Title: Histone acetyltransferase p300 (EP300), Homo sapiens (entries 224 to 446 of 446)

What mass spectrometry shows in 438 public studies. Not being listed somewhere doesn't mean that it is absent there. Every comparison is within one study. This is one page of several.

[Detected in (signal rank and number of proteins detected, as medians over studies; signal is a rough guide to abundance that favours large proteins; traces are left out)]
• metastatic pancreatic ductal adenocarcinoma tumor	no. 4300 of 7000 (1 study)
• A2780 cells	no. 4500 of 7600 (2 studies, 3800 to 5200)
• lentoid bodies	no. 4800 of 8700 (1 study)
• A549-hACE2 cells (Homo sapiens with Severe acute respiratory syndrome coronavirus 2)	no. 4300 of 6700 (1 study)
• DKFZ-BT40 cells	no. 3900 of 5600 (1 study)
• SK-MEL-147 cells	no. 4700 of 8000 (1 study)
• A549-hACE2 cells	no. 4300 of 6700 (1 study)
• Flp-In T-REx 293 cells	no. 4800 of 8300 (1 study)
• MCF10A cells	no. 4800 of 8400 (2 studies, 4100 to 5500)
• ovarian tumor	no. 4200 of 6400 (1 study)
• SW480 cells	no. 4800 of 8200 (4 studies, 3600 to 5500)
• colon organoids	no. 4600 of 7500 (1 study)
• PLB-985 cells	no. 4100 of 5900 (1 study)
• ML-2 cells	no. 4000 of 5800 (1 study)
• SW1463 cells	no. 4900 of 8600 (1 study)
• MelJuSo cells	no. 4300 of 6700 (1 study)
• GAMG cells	no. 4300 of 6600 (1 study)
• LPS141 cells	no. 4800 of 8200 (1 study)
• NB4 cells	no. 4100 of 6000 (1 study)
• renal proximal tubular epithelial cells	no. 4600 of 7500 (1 study)
• SKM-1 cells	no. 4100 of 6000 (1 study)
• RKO cells	no. 4600 of 7300 (1 study)
• MM6 cells	no. 4100 of 5900 (1 study)
• SET-2 cells	no. 4100 of 5900 (1 study)
• Ishikawa cells	no. 4500 of 6800 (1 study)
• OCI-AML2 cells	no. 4200 of 6100 (1 study)
• lymphoma cell lines	no. 5200 of 9100 (1 study)
• renal proximal tubular epithelial cells (Homo sapiens with BK polyomavirus)	no. 4700 of 7500 (1 study)
• BT-549 cells	no. 4600 of 7000 (1 study)
• osteosarcoma cells	no. 4700 of 7100 (1 study)
• A375 cells	no. 5000 of 8100 (3 studies, 3100 to 5900)
• umbilical vein endothelial cells	no. 4500 of 6700 (1 study)
• HepG2 cells	no. 5000 of 8000 (8 studies, middle half 3800 to 5100)
• exocrine pancreas	no. 4500 of 6700 (1 study)
• MCF7 and T47D cells	no. 4800 of 7400 (1 study)
• BLM cells	no. 4900 of 7700 (1 study)
• SH-SY5Y cells	no. 5200 of 8700 (7 studies, 3300 to 5800)
• hTERT RPE-1 cells	no. 4900 of 7800 (2 studies, 4000 to 5800)
• DLD-1 cells	no. 5400 of 9300 (2 studies, 5200 to 5500)
• H460 cells	no. 4500 of 6500 (1 study)
• urothelial cells	no. 4800 of 7500 (1 study)
• transplanted colon organoids	no. 4600 of 6700 (1 study)
• urothelial cells (Homo sapiens with BK polyomavirus)	no. 4900 of 7500 (1 study)
• QBI-293 cells	no. 4700 of 7000 (1 study)
• MEG-01 cells	no. 4900 of 7400 (1 study)
• LS1034 cells	no. 5100 of 7900 (1 study)
• jejunal enteroids	no. 4700 of 6700 (1 study)
• WM239A cells	no. 4800 of 7200 (1 study)
• mammary xenograft tumor (Homo sapiens with Mus musculus)	no. 5200 of 8100 (1 study)
• 22Rv1 cells	no. 5100 of 7300 (1 study)
• head and neck squamous cell carcinoma tumor	no. 6000 of 9200 (1 study)

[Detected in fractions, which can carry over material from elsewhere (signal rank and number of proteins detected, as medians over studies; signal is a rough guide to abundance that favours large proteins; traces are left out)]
• MIA PaCa-2 cells, cell surface	no. 210 of 1300 (1 study)
• HEK293 cells, nucleoplasm	no. 590 of 3400 (1 study)
• fibroblasts, nucleus	no. 1500 of 6600 (1 study)
• fibroblasts, nucleus (Homo sapiens with Murine respirovirus)	no. 1800 of 6600 (1 study)

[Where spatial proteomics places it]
• nucleus	U2OS cells, NCI-H1568 cells, NCI-H1975 cells, NCI-H2009 cells, NCI-H727 cells, Flp-In 293 cells, HEK293 cells, SGBS preadipocytes
• nucleosol	HCC827 cells, MCF7 cells, NCI-H322 cells

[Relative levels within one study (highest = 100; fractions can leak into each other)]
• HCC1569 cells 100, SK-BR-3 cells 74, HCC70 cells 72, HCC1187 cells 68, down to LCC2 cells 49
• MDA-MB-453 cells 100, HCC1599 cells 80, HCC2157 cells 74, MDA-MB-468 cells 65, down to HCC1937 cells 39
• CAL-33 cells 100, HEK293T cells 98, Jurkat cells 73, SK-N-AS cells 42
• U2OS cells 100, RPE1 cells 65, HEK293T cells 57, HCT116 cells 29
• SK-MEL-2 cells 100, NCI-H2030 cells 46, Jurkat cells 46, NCI-H1975 cells 45, down to A431 cells 19
• PANC-1 cells 100, MIA PaCa-2 cells 90, HPAC cells 87, SW1990 cells 80, down to Panc 10.05 cells 16
• fractions of HEK293T cells: whole 100, microsomes 55, REEP5-positive ER membrane vesicles 32
• fractions of HEK293T cells: whole 100, microsomes 54, SEC61b-positive ER membrane vesicles 20

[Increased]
• human A549 cells; NS1 G184R vs NS1 G184 virus (dsRNA-binding mutant, F103/M106 background): 1.7x (n=6)
• FACS-sorted erythroid cells from in vitro differentiation of human CD34+ hematopoietic stem and progenitor cells; orthochromatic stage vs polychromatophilic stage: 1.7x (n=4)
• human HCT116 cells; indisulam (24 h) vs DMSO: 1.6x (n=6)
• crude chromatin fraction of human HEK293 cells; heat shock vs control: 2x (n=3)
• human Flp-In T-REx HEK293 cells inducibly expressing V5-FLAG-tagged GCase or empty vector; E326K GCase overexpression vs empty vector: 1.3x (n=2)
• human Flp-In T-REx HEK293 cells inducibly expressing V5-FLAG-tagged GCase or empty vector; L444P GCase overexpression vs empty vector: 1.3x (n=2)
• human HFFF-TERT fibroblasts; MG132 (from 2 h after infection) vs no MG132, in vaccinia virus infection at 12 h: 1.9x (n=3)
• human HT-29 colorectal adenocarcinoma cells; 25 µM mitragynine (24 h) vs DMSO vehicle: 1.8x (n=5)
• human HT-29 colorectal adenocarcinoma cells; 50 µM mitragynine (24 h) vs DMSO vehicle: 2.1x (n=5)
• human induced pluripotent stem cells 201B7 vs human dermal fibroblasts HDF1388 in culture; iPSC 201B7 vs parental dermal fibroblasts: 4.3x (n=3)
• human RD embryonal rhabdomyosarcoma cells; STAU1 knockdown vs control: 2x (n=3)

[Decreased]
• human ASC/TERT1 adipose-derived mesenchymal stem cells carrying an empty vector; osteogenic induction for 14 days vs growth medium (day 0), mock control cells: 1.7x (n=3)
• primary B cells isolated from human peripheral blood and cultured; EBV infection (4 days) vs uninfected: 1.6x (n=3)
• primary B cells isolated from human peripheral blood and cultured; EBV infection (7 days) vs uninfected: 1.7x (n=3)
• primary B cells isolated from human peripheral blood and cultured; EBV infection (14 days) vs uninfected: 1.8x (n=3)
• primary B cells isolated from human peripheral blood and cultured; EBV infection (28 days) vs uninfected: 1.8x (n=3)
• 10-week cortical organoids differentiated from human induced pluripotent stem cells vs human induced pluripotent stem cells (UCLiOO017-A-1 line); cortical organoids (IDMA medium) vs undifferentiated iPSCs: 44x (n=3)
• human EW-7 Ewing sarcoma cells with doxycycline-inducible EWSR1-FLI1 shRNA; doxycycline-induced EWSR1-FLI1 knockdown vs untreated: 2x (n=3)
• patient-derived GNS166 glioma stem cells cultured as adherent neural stem cell cultures; 5 µM FRB44 vs untreated: 2.1x (n=4)
• patient-derived GNS166 glioma stem cells cultured as adherent neural stem cell cultures; 5 µM FRB56 vs untreated: 2.2x (n=4)
• human HCC827 lung adenocarcinoma cells; gefitinib-resistant HCC827/GR vs parental HCC827: 1.9x (n=3)
• human HEK293T cells; cysteine-free medium vs complete medium (24 h): 1.7x (n=4)
• human HFFF-TERT fibroblasts; vaccinia virus 12 h vs 18 h mock: 1.3x (n=3)
• human HFFF-TERT fibroblasts; vaccinia virus 18 h vs 18 h mock: 1.5x (n=3)
• human HMC3 microglial cells; narciclasine (24 h) vs DMSO: 2x (n=3)
• human HMC3 microglial cells; Torin2 (24 h) vs DMSO: 2.3x (n=3)
• NP-40-insoluble fraction of human IMR90 lung fibroblasts; replicative senescent vs proliferative: 1.5x (n=4)
• proliferative early-passage human IMR90 lung fibroblasts; Inflachromene (5 days) vs untreated: 1.7x (n=3)
• induced hepatocytes differentiated from human iPSCs in culture vs human induced pluripotent stem cells; induced hepatocytes vs iPSCs, both control: 2.4x (n=5)
• human hiPSC-derived Ngn2-induced neurons vs human hiPSCs; Ngn2-induced neurons (18 days) vs hiPSCs: 2.7x (n=2)
• H9 human embryonic stem cells differentiating into induced neurons by NGN2 induction; day 4 vs day 0 of neuronal differentiation: 1.5x (n=2)
• H9 human embryonic stem cells differentiating into induced neurons by NGN2 induction; day 6 vs day 0 of neuronal differentiation: 1.6x (n=2)
• H9 human embryonic stem cells differentiating into induced neurons by NGN2 induction; day 8 vs day 0 of neuronal differentiation: 1.8x (n=2)
• H9 human embryonic stem cells differentiating into induced neurons by NGN2 induction; day 10 vs day 0 of neuronal differentiation: 1.8x (n=2)
• H9 human embryonic stem cells differentiating into induced neurons by NGN2 induction; day 12 vs day 0 of neuronal differentiation: 2x (n=2)
• human iPSC-derived cells carrying doxycycline-inducible NGN2, cultured feeder-free; day 7 of neuronal induction vs undifferentiated iPSCs: 1.9x (n=3)
• human iPSC-derived cells carrying doxycycline-inducible NGN2, cultured feeder-free; day 14 of neuronal induction vs undifferentiated iPSCs: 2.6x (n=3)
• human iPSC-derived cardiomyocytes; day 60 vs day 5 of maturation, wild type: 4.3x (n=3)
• human iPSC-derived endothelial cells vs human induced pluripotent stem cells; iPSC-derived endothelial cells (day 21) vs undifferentiated iPSCs: 2.3x (n=3)
• human induced pluripotent stem cells differentiated into keratinocytes in culture; day 17 of differentiation vs day 0: 1.7x (n=5)
• human KOLF2.1J iPSCs differentiated into neurons in culture; day 7 of neuronal differentiation vs undifferentiated iPSCs: 2.9x (n=5)
• human KOLF2.1J iPSCs differentiated into neurons in culture; day 10 of neuronal differentiation vs undifferentiated iPSCs: 4.1x (n=5)
• human KOLF2.1J iPSCs differentiated into neurons in culture; day 14 of neuronal differentiation vs undifferentiated iPSCs: 4.5x (n=5)
• human KOLF2.1J iPSCs differentiated into neurons in culture; day 21 of neuronal differentiation vs undifferentiated iPSCs: 4.5x (n=5)
• human KOLF2.1J iPSCs differentiated into neurons in culture; day 28 of neuronal differentiation vs undifferentiated iPSCs: 3.9x (n=5)
• human NGN3-inducible iPSC-derived neurons (NGN3m line) differentiated in culture; day 5 vs day 0 of doxycycline-induced NGN3 differentiation: 2x (n=3)
• human NGN3-inducible iPSC-derived neurons (NGN3m line) differentiated in culture; day 5 vs day 3 of doxycycline-induced NGN3 differentiation: 2.4x (n=3)
• human Ff-I01 iPSCs differentiated into hepatocyte-like cells in 2D culture; day 7 of differentiation vs day 0 iPSCs: 1.5x (n=3)
• human Ff-I01 iPSCs differentiated into hepatocyte-like cells in 2D culture; day 9 of differentiation vs day 0 iPSCs: 1.6x (n=3)
• human Ff-I01 iPSCs differentiated into hepatocyte-like cells in 2D culture; day 11 of differentiation vs day 0 iPSCs: 1.8x (n=3)
• human Ff-I01 iPSCs differentiated into hepatocyte-like cells in 2D culture; day 13 of differentiation vs day 0 iPSCs: 2.5x (n=3); this study has 2 more such comparisons
• human K029A melanoma cells; chronic BRAF-inhibitor resistant vs parental, both DMSO-treated: 3.1x (n=3)
• human MCF7 breast cancer cells; STARD7 shRNA knockdown vs control shRNA: 2.8x (n=3)
• human MDA-MB-231 breast cancer cells; palbociclib (7 days) vs DMSO, in serum-containing medium: 1.9x (n=2)
• human MDA-MB-231 breast cancer cells; palbociclib (7 days) vs DMSO, serum-free medium for the last 24 h: 1.9x (n=3)
• human MHH-ES-1 Ewing sarcoma cells with doxycycline-inducible EWSR1-FLI1 shRNA; doxycycline-induced EWSR1-FLI1 knockdown vs untreated: 1.8x (n=3)
• pancreatic cells differentiated in vitro from human embryonic stem cell line HUES8; day 59 duct-like organoids vs day 13 pancreatic progenitors: 1.4x (n=3)
• patient-derived SU-DIPGXIII diffuse midline glioma cells; FB23-2 (8 µM, 24 h) vs DMSO: quantified only in DMSO control (n=3)
• tissue-engineered human veins; reconditioning with whole blood vs decellularized: 1.3x (n=15)
• human WI-38 fibroblast cells; aging vs control: 2.8x

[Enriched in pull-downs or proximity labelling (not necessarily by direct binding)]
• streptavidin pull-downs of biotinylated proteins from human A549 cells expressing BRD9-TurboID vs streptavidin pull-downs of biotinylated proteins from human A549 cells expressing mCherry-TurboID; BRD9-TurboID vs mCherry-TurboID control: 8.6x (n=3)
• anti-EZH2 pull-downs from human DIPG007 diffuse midline glioma cells vs anti-IgG control pull-downs from human DIPG007 diffuse midline glioma cells; EZH2 pull-down vs IgG control: quantified only in EZH2 IP (n=3)
• BioID streptavidin pull-downs of BirA*-GR from human Flp-In T-REx 293 cells vs streptavidin pull-downs of BirA* control from human Flp-In T-REx 293 cells; BirA*-GR pull-down vs BirA* alone, both with dexamethasone: quantified only in GR Dex (n=2)
• streptavidin pull-downs of biotinylated proteins from human HAP1 cells; TurboID-PARP7 pull-down vs parental cells without TurboID: quantified only in TurboID-PARP7 (n=3)
• APEX proximity-labelling streptavidin pull-downs from human HEK293 cells expressing mu-opioid receptor; EYA4-APEX vs cytosolic APEX: 7.7x (n=3)
• streptavidin pull-downs of biotinylated proteins from human HEK293 (Flp-In T-REx) cells expressing PSMA4-miniTurbo vs streptavidin pull-downs of biotinylated proteins from human HEK293 (Flp-In T-REx) cells expressing miniTurbo alone; PSMA4-miniTurbo pull-down vs miniTurbo-only control pull-down, both untreated: 2.2x (n=4)
• anti-FLAG pull-downs from human HEK293 cells stably expressing FLAG-HA-EPOP vs anti-FLAG pull-downs from human HEK293 cells stably expressing FLAG-HA-GFP; EPOP L40A pull-down vs GFP alone: 9x (n=4)
• anti-FLAG pull-downs from human HEK293 cells stably expressing FLAG-HA-EPOP vs anti-FLAG pull-downs from human HEK293 cells stably expressing FLAG-HA-GFP; EPOP C-terminal mutant pull-down vs GFP alone: 3.8x (n=4)
• streptavidin pull-downs from human HEK293T cells transiently expressing BirA* fusion proteins; HDAC1-BirA* pull-down vs BirA*-NLS: 2.3x (n=3)
• NeutrAvidin pull-downs of biotinylated proteins from human HEK293T cells overexpressing PARP-7 fusion proteins; Myc-BirA*-PARP-7 proximity labeling vs GFP-PARP-7 control: quantified only in BirA*-PARP-7 (n=2)
• anti-GFP chromatin pull-downs from human HEK293T cells with doxycycline-induced GFP-tagged protein; ZBTB7A-GFP pull-down vs GFP alone: quantified only in ZBTB7A-GFP (n=2)
• anti-GFP pull-downs from human HEK293T cells transiently expressing GFP-fusion proteins; GFP-TRIB3 pull-down vs GFP alone: 33x (n=3)
• anti-GFP pull-downs from human HEK293T cells transiently expressing GFP-fusion proteins; GFP-TRIB3 C-terminal deletion pull-down vs GFP alone: 33x (n=3)
• streptavidin pull-downs of biotinylated proteins from human HEK293T cells expressing BioID-Myc constructs; BioID-Myc-EYA4 pull-down vs BioID-Myc alone: 5x (n=4)
• streptavidin pull-downs from human 293T cells expressing TurboID; TurboID-FOXD1 pull-down vs TurboID alone: 9.9x (n=3)
• streptavidin pull-downs from human 293T cells expressing TurboID; TurboID-FOXI1 pull-down vs TurboID alone: 7.6x (n=3)
• streptavidin pull-downs from human 293T cells expressing TurboID; TurboID-FOXN4 pull-down vs TurboID alone: quantified only in FOXN4 bait (n=3)
• streptavidin pull-downs of biotinylated proteins from human HEK293T cells expressing miniTurbo fusions; NRF2 E79Q miniTurbo pull-down vs NLS-miniTurbo control: quantified only in NRF2 E79Q (n=3)
• streptavidin pull-downs of biotinylated proteins from human HEK293T cells expressing miniTurbo fusions; MAFG miniTurbo pull-down (DMSO) vs NLS-miniTurbo control: 28x (n=2)
• streptavidin pull-downs of biotinylated proteins from human HEK293T cells expressing miniTurbo fusions; ZNF746 miniTurbo pull-down (DMSO) vs NLS-miniTurbo control: quantified only in ZNF746 DMSO (n=3)
• anti-FLAG pull-downs from human HEK293T cells expressing dCas9 and a CXCR4-targeting gRNA; MCP-HSF1-VIRF2 pull-down vs unfused MCP pull-down: quantified only in HSF1-VIRF2 (n=4)
• anti-FLAG pull-downs from human HEK293T cells expressing dCas9 and a CXCR4-targeting gRNA; MCP-VIRF2-HSF1 pull-down vs unfused MCP pull-down: quantified only in VIRF2-HSF1 (n=4)
• anti-FLAG pull-downs from human HEK293T cells expressing dCas9 and a CXCR4-targeting gRNA; MCP-MLLx3-HSF1 pull-down vs unfused MCP pull-down: quantified only in MLLx3-HSF1 (n=4)
• anti-FLAG pull-downs from human HEK293T cells expressing dCas9 and a CXCR4-targeting gRNA; MCP-BEL1-VP16x2 pull-down vs unfused MCP pull-down: quantified only in BEL1-VP16x2 (n=4); this study has 3 more such comparisons
• anti-GATA4 pull-downs from nuclear extracts of human iPSC-derived cardiac progenitors; anti-GATA4 pull-down from wild-type vs GATA4-knockout cells: quantified only in wild type (n=3)
• RNA-binding protein pull-downs from human Jurkat T cells co-incubated with EVs from RBE cells; EV RNA-tagged pull-down vs control, 3 h co-incubation: quantified only in EV RNA 3 h (n=3)
• RNA-binding protein pull-downs from human Jurkat T cells co-incubated with EVs from RBE cells; EV RNA-tagged pull-down vs control, 5 h co-incubation: quantified only in EV RNA 5 h (n=3)
• ChIP pull-downs of crosslinked chromatin from human Jurkat cells; MYB ChIP vs IgG ChIP, both DMSO-treated: 220x (n=4)
• ChIP pull-downs of crosslinked chromatin from human Jurkat cells; MYB ChIP vs IgG ChIP, both dTAG-treated: 100x (n=4)
• streptavidin pull-downs of BioID fusions from human LNCaP cells; FOXA1-BioID vs GFP-BioID: quantified only in FOXA1 bait (n=3)
• RIME pull-downs from human MCF7 cells; anti-ER pull-down vs rabbit IgG, both DMSO-treated: quantified only in ER DMSO (n=4)
• RIME pull-downs from human MCF7 cells; anti-ER pull-down vs rabbit IgG, both Nutlin-treated: quantified only in ER Nutlin (n=4)
• streptavidin pull-downs of biotinylated proteins from human MRC-5/hTERT lung fibroblasts expressing TurboID fusions; IRF9-TurboID vs TurboID-GFP, both with IFN-α2 for 120 min: quantified only in IRF9 120 min (n=3)
• anti-IgG, anti-CXXC1 and anti-SETD1 immunoprecipitations from human multiple myeloma cells; CXXC1 pull-down vs IgG control: 10x (n=4)
• neutravidin pull-downs of biotinylated proteins from human NB4 cells expressing BirA ligase; C/EBPα p42-BirA vs BirA alone: 31x (n=8)
• streptavidin pull-downs from human U2OS cells expressing myc-BirA* constructs; myc-BirA*-TLE1 proximity labelling vs myc-BirA* alone: quantified only in TLE1 bait (n=2)
• streptavidin pull-downs from human U2OS cells expressing myc-BirA* constructs; myc-BirA*-TLE3 proximity labelling vs myc-BirA* alone: quantified only in TLE3 bait (n=2)
• streptavidin pull-downs from human U2OS Flp-In T-REx cells expressing TurboID fusions, induced with tetracycline for 24 h; TurboID-TAp53β pull-down vs TurboID alone: quantified only in TAp53β (n=3)
• streptavidin pull-downs from human U2OS Flp-In T-REx cells expressing TurboID fusions, induced with tetracycline for 24 h; TurboID-Δ40p53α pull-down vs TurboID alone: quantified only in Δ40p53α (n=3)
• RIME chromatin pull-downs from human VCaP cells; SUMO2/3 pull-down vs IgG control pull-down, vehicle-treated: quantified only in SUMO DMSO vehicle (n=3)
• RIME chromatin pull-downs from human VCaP cells; AR pull-down vs normal rabbit serum control pull-down, both with DHT for 2 h: quantified only in AR DMSO DHT (n=3)

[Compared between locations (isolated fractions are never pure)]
• Homo sapiens CD4+ T cells; nucleus vs cytosol, resting cells: 2.2x higher (n=3)
• Homo sapiens; foreskin fibroblasts vs H9 embryonic stem cells: 1.5x lower (n=3)
• Homo sapiens; foreskin fibroblasts vs HS980 embryonic stem cells: 1.3x lower (n=3)
• human HEK293T cells expressing cleavable epitope-tagged REEP5; microsomes vs cell lysate: 1.8x lower (n=3)
• human HEK293T cells expressing cleavable epitope-tagged SEC61b; microsomes vs cell lysate: 2x lower (n=3)
• Homo sapiens iPSC-derived cortical neurons; neurites vs somata, wild-type ZNF804A: 2.2x lower (n=5)
• human neural stem cells; nucleus vs whole cell input: 1.6x higher (n=4)
• human neural stem cells; nucleus vs cytosol: 1.5x higher (n=4)

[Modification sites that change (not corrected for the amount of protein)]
• K1001 acetylation (Q09472): human HAP1 cells; MS-275 (3 µM, 6 h) vs untreated: 1.4x lower (n=3)
• K1001 acetylation (Q09472): human HAP1 cells; MS-275 (3 µM, 24 h) vs untreated: 1.4x lower (n=3)
• K1006 acetylation (Q09472): human JJN3 multiple myeloma cells; KANSL2 knockout vs wild type: 1.4x lower (n=4)
• K1045 acetylation (Q09472): human HAP1 cells; MS-275 (3 µM, 24 h) vs untreated: 1.5x lower (n=3)
• K1050 acetylation (Q09472): human HAP1 cells; MS-275 (3 µM, 6 h) vs untreated: 1.4x lower (n=3)
• K1050 acetylation (Q09472): human HAP1 cells; MS-275 (3 µM, 24 h) vs untreated: 1.5x lower (n=3)
• K1167 acetylation (Q09472): human HAP1 cells; MS-275 (3 µM, 24 h) vs untreated: 1.4x lower (n=3)
• K1180 acetylation (Q09472): human HAP1 cells; MS-275 (3 µM, 6 h) vs untreated: 1.3x lower (n=3)
• K1180 acetylation (Q09472): human HAP1 cells; MS-275 (3 µM, 24 h) vs untreated: 1.5x lower (n=3)
• K1203 acetylation (Q09472): human HAP1 cells; MS-275 (3 µM, 24 h) vs untreated: 1.4x lower (n=3)
• K14 acetylation (Q09472): human HAP1 cells; MS-275 (3 µM, 24 h) vs untreated: 1.3x lower (n=3)
• K14 acetylation (Q09472): human JJN3 multiple myeloma cells; KANSL2 knockout vs wild type: 1.4x higher (n=4)
• K1456 acetylation (Q09472): human HAP1 cells; MS-275 (3 µM, 6 h) vs untreated: 1.4x higher (n=3)
• K1704 acetylation (Q09472): human HAP1 cells; MS-275 (3 µM, 6 h) vs untreated: 1.3x lower (n=3)
• K1704 acetylation (Q09472): human HAP1 cells; MS-275 (3 µM, 24 h) vs untreated: 1.5x lower (n=3)
• K291 acetylation (Q09472): human JJN3 multiple myeloma cells; KANSL2 knockout vs wild type: 1.4x higher (n=4)
• K981 acetylation (Q09472): human HAP1 cells; MS-275 (3 µM, 24 h) vs untreated: 1.4x lower (n=3)
• S1038 phosphorylation (Q09472): human HMEC-1 microvascular endothelial cells; calcium ionophore-derived EVs (30 min) vs PBS: 1.7x higher (n=3)
• S1038 phosphorylation (Q09472): human OVCAR5 ovarian cancer cells; cisplatin for 24 h vs untreated, V5 control cells: 3.9x higher (n=4)
• S1038 phosphorylation (Q09472): human OVCAR5 ovarian cancer cells; cisplatin for 24 h vs untreated, V5-CT45 cells: 3.3x higher (n=4)
• S1038 phosphorylation (Q09472): human PANC-1 pancreatic carcinoma cells; vvDD-IL2 vaccinia virus infection vs mock: 1.5x lower (n=4)
• S1038 phosphorylation (Q09472): differentiated human SGBS adipocytes at day 12 vs human SGBS preadipocytes; differentiated adipocytes (solvent) vs preadipocytes: 2.2x lower (n=4)
• S1038 phosphorylation (Q09472): human skin-derived mast cells cultured from skin; SCF (30 min) vs untreated: 1.9x lower (n=3)
• S1038 phosphorylation (Q09472): human skin-derived mast cells cultured from foreskin tissue; SCF (30 min) vs untreated: 1.9x lower (n=3)
• S12 phosphorylation (Q09472): human BL-2 Burkitt lymphoma cells; 30 min anti-IgM stimulation vs unstimulated, both with DMSO solvent: 1.7x higher (n=2)
• S12 phosphorylation (Q09472): human cardiac myocytes (HCM) in culture; 10% serum (10 min) vs untreated: 2.5x higher (n=4)
• S12 phosphorylation (Q09472): human coronary artery endothelial cells in culture; VEGFA (15 min) vs untreated: quantified only in VEGFA 15 min (n=4)
• S12 phosphorylation (Q09472): human DLD-1 cells; 10% serum (10 min) vs untreated: 5.5x higher (n=4)
• S12 phosphorylation (Q09472): human HaCaT cells; 10% serum (10 min) vs untreated: 5.2x higher (n=4)
• S12 phosphorylation (Q09472): human RPE-1 retinal pigment epithelial cells; DYRK1A(WT)-SFB overexpression vs parental: 1.6x lower (n=4)
• S12 phosphorylation (Q09472): human RPE-1 retinal pigment epithelial cells; kinase-dead DYRK1A(K188R)-SFB vs wild-type DYRK1A-SFB overexpression: 1.9x higher (n=4)
• S12 phosphorylation (Q09472): human skin-derived mast cells cultured from skin; SCF (8 min) vs untreated: quantified only in SCF 8 min (n=3)
• S12 phosphorylation (Q09472): human skin-derived mast cells cultured from skin; SCF (30 min) vs untreated: quantified only in SCF 30 min (n=3)
• S12 phosphorylation (Q09472): human skin-derived mast cells cultured from foreskin tissue; SCF (8 min) vs untreated: quantified only in SCF 8 min (n=3)
• S12 phosphorylation (Q09472): human skin-derived mast cells cultured from foreskin tissue; SCF (30 min) vs untreated: quantified only in SCF 30 min (n=3)
• S12 phosphorylation (Q09472): human pluripotent stem cells differentiating into cerebral organoids; 4 days vs 0 min of differentiation: 1.4x lower (n=4)
• S1726 phosphorylation (Q09472): human foreskin fibroblast HFF-1 cells; monkeypox virus infection (24 h) vs mock: quantified only in MPXV 24 h (n=5)
• S2309 phosphorylation (Q09472): FACS-sorted erythroid cells from in vitro differentiation of human CD34+ hematopoietic stem and progenitor cells; orthochromatic stage vs polychromatophilic stage: 7.1x higher (n=4)
• S2309 phosphorylation (Q09472): human OVCAR5 ovarian cancer cells; cisplatin for 24 h vs untreated, V5 control cells: 2.2x higher (n=4)
• S2309 phosphorylation (Q09472): human OVCAR5 ovarian cancer cells; cisplatin for 24 h vs untreated, V5-CT45 cells: 3x higher (n=4)
• S2320 phosphorylation (Q09472): human cardiac myocytes (HCM) in culture; 10% serum (10 min) vs untreated: 20x lower (n=4)
• S2320 phosphorylation (Q09472): human DLD-1 cells; 10% serum (10 min) vs untreated: 15x lower (n=4)
• S2320 phosphorylation (Q09472): human U251 glioblastoma cells; 10 µM ALGERNON (72 h) vs untreated: 2.5x lower (n=4)
• S285 phosphorylation (Q09472): human DLD-1 cells; 10% serum (10 min) vs untreated: 2.2x higher (n=4)
• S285 phosphorylation (Q09472): human HaCaT cells; 10% serum (10 min) vs untreated: 12x higher (n=4)
• S285 phosphorylation (Q09472): human ML-1 cells; 10% serum (10 min) vs untreated: 1.9x higher (n=4)
• S285 phosphorylation (Q09472): human pluripotent stem cells differentiating into cerebral organoids; 8 days vs 0 min of differentiation: 1.4x lower (n=4)
• T1909 phosphorylation (Q09472): human PANC-1 pancreatic carcinoma cells; vvDD-IL2 vaccinia virus infection vs mock: 1.6x lower (n=4)
• T1909 phosphorylation (Q09472): human SU-DHL-4 cells; additional 10% serum (10 min) vs untreated: 30x lower (n=4)